Outer membrane proteome of Flavobacterium johnsoniae lacking LolB1 compared with wild type

In Gram-negative bacteria such as E. coli, the Lol pathway delivers lipoproteins to the outer membrane. LolA carries them across the periplasm, and LolB receives them and anchors them in the outer membrane. Flavobacterium johnsoniae has several LolA- and LolB-like proteins, and cells with lolB1 deleted lose gliding motility and Type IX secretion. Lipoproteins are not generally lost from its outer membrane without LolB1, which suggests an alternative transport route. Outer membrane fractions were purified with sarkosyl from the deletion strain and from wild type, both grown in rich medium.

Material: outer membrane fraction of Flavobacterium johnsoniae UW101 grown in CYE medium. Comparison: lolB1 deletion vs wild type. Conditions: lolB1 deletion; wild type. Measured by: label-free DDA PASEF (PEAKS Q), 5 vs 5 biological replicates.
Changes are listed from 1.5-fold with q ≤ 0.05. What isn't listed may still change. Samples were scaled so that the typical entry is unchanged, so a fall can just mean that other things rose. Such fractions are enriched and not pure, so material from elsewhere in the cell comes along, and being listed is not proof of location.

Of 82 proteins tested, 30 were higher and 34 lower in “lolB1 deletion” than in “wild type”.

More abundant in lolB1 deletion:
gene	protein id	protein	fold
Fjoh_2342	A5FHF7	Hypothetical lipoprotein	41×
Fjoh_0096	A5FNT4	DUF4252 domain-containing protein	20×
Fjoh_0097	A5FNT5	Hypothetical lipoprotein	16×
Fjoh_3759	A5FDE8	DUF3570 domain-containing protein	4.8×
Fjoh_3186	A5FF13	Hypothetical lipoprotein	4.7×
Fjoh_4932	A5FA38	ABC transporter related	4.2×
Fjoh_4843	A5FAC1	Hypothetical lipoprotein	3.5×
Fjoh_2151	A5FHZ5	Hypothetical lipoprotein	3.5×
Fjoh_0127	A5FNR2	OMP_b-brl_2 domain-containing protein	3.3×
Fjoh_4541	A5FB75	Allergen V5/Tpx-1 family protein	2.7×
Fjoh_5007	A5F9V9	Cytochrome-c peroxidase	2.4×
Fjoh_2830	A5FG23	DUF2200 domain-containing protein	2.2×
Fjoh_0102	A5FNS3	Peptidase, family S33 unassigned peptidases	2.1×
Fjoh_5055	A5F9R8	Hypothetical lipoprotein	2.1×
Fjoh_4365	A5FBN9	Histone H1	2.1×
Fjoh_1531	A5FJP8	Uncharacterized protein	2.1×
Fjoh_0252	A5FND7	TonB-dependent receptor, plug	2×
Fjoh_2385	A5FHA6	Antitoxin component YwqK of YwqJK toxin-antitoxin module	2×
Fjoh_0275	A5FNB6	META domain-containing protein	1.9×
Fjoh_4578	A5FB40	Outer membrane protein beta-barrel domain-containing protein	1.9×
Fjoh_4759	A5FAK9	DUF4251 domain-containing protein	1.9×
Fjoh_0898	A5FLJ0	Ankyrin	1.7×
Fjoh_4254	A5FC07	RagB/SusD domain protein	1.7×
purE	A5FMW3	N5-carboxyaminoimidazole ribonucleotide mutase	1.6×
Fjoh_1765	A5FJ27	Uncharacterized protein	1.6×
Fjoh_0952	A5FLD6	Hypothetical lipoprotein	1.6×
Fjoh_4094	A5FCG9	RagB/SusD domain protein	1.5×
Fjoh_0050	A5FNX9	Hypothetical lipoprotein	1.5×
Fjoh_0266	A5FNC2	Mannose-6-phosphate isomerase	1.5×
Fjoh_4806	A5FAG3	Uncharacterized conserved protein UCP016719	1.5×

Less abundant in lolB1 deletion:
gene name	accession	protein	fold
Fjoh_1066	A5FL25	Hypothetical lipoprotein	210×
Fjoh_2321	A5FHI0	OmpA/MotB domain protein	19×
gldK	A5FIS8	GldK	19×
Fjoh_4293	A5FBX4	Outer membrane efflux protein	12×
Fjoh_0074	A5FNW0	Endonuclease/exonuclease/phosphatase	10×
Fjoh_1564	A5FJM2	Candidate beta-glycosidase Glycoside hydrolase family 3	9.2×
Fjoh_1745	A5FJ38	Outer membrane protein beta-barrel domain-containing protein	9.1×
Fjoh_3951	A5FCV6	Type IX secretion system membrane protein PorP/SprF	7.9×
Fjoh_1560	A5FJN2	SusC-like TonB-dependent receptor	7.6×
Fjoh_1561	A5FJL9	RagB/SusD domain protein	7.6×
Fjoh_2310	A5FHI9	Hypothetical lipoprotein	7.4×
gldJ	A5FJM9	GldJ	6.8×
wza	A5FN23	Wza	6.5×
Fjoh_4672	A5FAV5	RagB/SusD domain protein	6.4×
Fjoh_2941	A5FFR0	Outer membrane efflux protein	6.4×
Fjoh_0618	A5FMB4	GspD-like type II secretion system secretin protein	6.4×
Fjoh_1913	A5FIM2	Peptidoglycan hydrolase	5.5×
Fjoh_1563	A5FJM1	Candidate beta-glycosidase Glycoside hydrolase family 30	5.4×
Fjoh_0610	A5FMC4	MORN repeat protein	5.3×
Fjoh_0621	A5FMB7	Fibronectin, type III domain protein	5×
sprB	A1E5U5	SprB	4.9×
Fjoh_1436	A5FJZ6	Hypothetical lipoprotein	4.9×
Fjoh_2327	A5FHG9	Hypothetical lipoprotein	4.6×
gldN	A5FIT1	GldN	4.6×
nuoE	A5FKI6	NADH dehydrogenase subunit E	4.2×
Fjoh_0069	A5FNV5	Hypothetical lipoprotein	4×
Fjoh_3389	A5FEH0	Candidate beta-glycosidase Glycoside hydrolase family 3	3.9×
Fjoh_3226	A5FEY6	RND efflux system, outer membrane lipoprotein, NodT family	3.3×
Fjoh_0636	A5FM97	Peptidase S9, prolyl oligopeptidase active site domain protein	3.3×
Fjoh_2712	A5FGD1	RagB/SusD domain protein	3.3×
Fjoh_1400	A5FK37	Candidate alpha-glucosidase Glycoside hydrolase family 97	3.2×
Fjoh_0221	A5FNG7	Candidate beta-glycosyltransferase Glycosyltransferase family 2	3.1×
Fjoh_4671	A5FAV4	SusC-like TonB-dependent receptor	2.9×
Fjoh_0353	A5FN31	Polysaccharide export protein	2.9×

Core gliding motility and Type IX secretion components are reduced in the mutant outer membrane: GldK, GldJ, GldN, SprB and a PorP/SprF protein. A SusC/SusD nutrient-uptake pair (Fjoh_1560/Fjoh_1561) and several glycoside hydrolases also fall. Other lipoproteins rise, so LolB1 loss shifts particular lipoproteins rather than depleting them across the board; this comparison is limited to proteins already flagged as differing, so it overstates how much of the outer membrane changes.